CYFBP Fructose-1,6-bisphosphatase, cytosolic, Arabidopsis thaliana [Q9MA79]

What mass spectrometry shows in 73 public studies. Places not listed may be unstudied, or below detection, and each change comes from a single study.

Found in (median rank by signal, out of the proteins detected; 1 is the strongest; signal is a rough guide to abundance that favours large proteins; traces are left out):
* leaf — no. 250 of 2100 (17 studies, middle half 200 to 340)
* seedling (Arabidopsis thaliana with Actinacidiphila bryophytorum) — no. 340 of 2400 (1 study)
* seedling (Arabidopsis thaliana with Actinacidiphila cocklensis) — no. 340 of 2400 (1 study)
* mature pollen — no. 450 of 3700 (1 study)
* cell suspension culture — no. 520 of 4800 (1 study)
* seedling — no. 500 of 3900 (20 studies, middle half 340 to 620)
* rosette — no. 420 of 2500 (5 studies, 260 to 480)
* shoot — no. 600 of 4100 (6 studies, 200 to 1100)
* leaf epidermis (Arabidopsis thaliana with Fusarium graminearum) — no. 630 of 3600 (1 study)
* leaf epidermis — no. 860 of 3700 (1 study)
* whole plant — no. 1100 of 4600 (5 studies, 270 to 1200)
* cultured cells — no. 1000 of 3500 (3 studies, 840 to 3800)
* seed — no. 700 of 1400 (3 studies, 520 to 1100)
* dry seed — no. 1200 of 2800 (1 study)
* root — no. 2900 of 5700 (4 studies, 1700 to 3900)

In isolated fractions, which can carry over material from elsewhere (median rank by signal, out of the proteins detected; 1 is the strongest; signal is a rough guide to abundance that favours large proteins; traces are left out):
* leaf, soluble fraction — no. 140 of 2000 (2 studies, 73 to 220)
* leaf, ammonium sulfate fraction — no. 130 of 1300 (1 study)
* cotyledon, soluble fraction — no. 190 of 1800 (1 study)
* cell suspension culture, soluble fraction — no. 430 of 6000 (1 study)
* leaf, apoplastic fluid — no. 240 of 1300 (1 study)
* hypocotyl, cytosol — no. 400 of 2900 (1 study)
* leaf, membranes — no. 420 of 2000 (2 studies, 370 to 480)
* seed, polysomes — no. 830 of 5300 (1 study)
* leaf, cell wall — no. 590 of 2300 (1 study)
* seed, monosomes — no. 1400 of 6300 (1 study)

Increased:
* 26 h vs 6 h after imbibition [seeds of Arabidopsis thaliana Col-0]: 3.3-fold (n=3)
* imbibed (48 h) vs after-ripened seeds, monosomal fraction [seeds of Arabidopsis thaliana accession Col-0]: 3.7-fold (n=3)
* imbibed (48 h) vs after-ripened seeds, monosomal fraction [seeds of Arabidopsis thaliana accession Cvi-0]: 1.8-fold (n=3)
* 24 h white light vs 0 h (etiolated) [whole seedlings of Arabidopsis thaliana Col-0 grown 3 days in the dark]: 1.8-fold (n=3)
* 48 h white light vs 0 h (etiolated) [whole seedlings of Arabidopsis thaliana Col-0 grown 3 days in the dark]: 2.2-fold (n=3)
* 72 h white light vs 0 h (etiolated) [whole seedlings of Arabidopsis thaliana Col-0 grown 3 days in the dark]: 2.8-fold (n=3)
* 96 h white light vs 0 h (etiolated) [whole seedlings of Arabidopsis thaliana Col-0 grown 3 days in the dark]: 2.6-fold (n=3)
* light-grown vs dark-grown [Arabidopsis thaliana cell suspension cultures]: 2.5-fold (n=4)
* carbon starvation vs control with carbon [Arabidopsis thaliana Col-0 plants]: 2.6-fold (n=4)
* carbon starvation vs control with carbon, in atg5 knockout [Arabidopsis thaliana plants]: 3.2-fold (n=4)
* carbon starvation vs control with carbon, in atg7 knockout [Arabidopsis thaliana plants]: 3.3-fold (n=4)
* carbon starvation vs control with carbon, in atg8 nine-gene mutant [Arabidopsis thaliana plants]: 2.9-fold (n=4)

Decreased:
* 72 h vs 48 h after imbibition [seeds of Arabidopsis thaliana Col-0]: 2.3-fold (n=3)
* bpg2 mutant with heterozygous uS10c deletion vs wild type [3-day-old Arabidopsis thaliana seedlings]: 1.9-fold (n=3)
* 150 mM NaCl for 2 days vs untreated, in Col-0 [seedlings of Arabidopsis thaliana Col-0]: 2-fold (n=3)
* lincomycin vs untreated, in Col-0 [6-day-old Arabidopsis thaliana Col-0 seedlings]: 5.6-fold (n=3)
* lincomycin vs untreated, in gun1-102 mutant [6-day-old Arabidopsis thaliana gun1-102 mutant seedlings]: 6.8-fold (n=3)
* var1-1 mutant vs wild type, under cold stress at 12 °C [whole Arabidopsis thaliana plants]: 2.3-fold (n=3)
* proUBQ10::sfGFP-MfnG (OMY-producing) vs wild type [shoots of 14-day-old Arabidopsis thaliana seedlings grown on MS Gelzan plates]: 1.7-fold (n=3)
* nitrogen starvation vs control with nitrogen [Arabidopsis thaliana Col-0 plants]: 1.8-fold (n=4)

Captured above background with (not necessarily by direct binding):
* M1-linked tetraubiquitin pull-down vs monoubiquitin [pull-downs from leaves of four-week-old Arabidopsis thaliana plants 24 h after inoculation with Pseudomonas syringae pv. maculicola ES4326]: 2.2-fold (n=3)
* RGA-TurboID pull-down vs GFP-TurboID control [streptavidin pull-downs from Arabidopsis thaliana seedlings expressing RGA-TurboID vs streptavidin pull-downs from Arabidopsis thaliana seedlings expressing GFP-TurboID]: 3-fold (n=3)
* 5PCP-InsP5 bead pull-down vs control beads [shoots of 3-week-old Arabidopsis thaliana seedlings]: quantified only in InsP7 analog beads (n=2)

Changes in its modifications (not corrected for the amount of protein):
* K312 ubiquitination (K-ε-GG) (Q9MA79): dexamethasone (10 µM, 6 h, VND7 induction) vs mock, in VND7-VP16-GR line [10-day-old Arabidopsis thaliana seedlings]: 1.9-fold lower (n=4)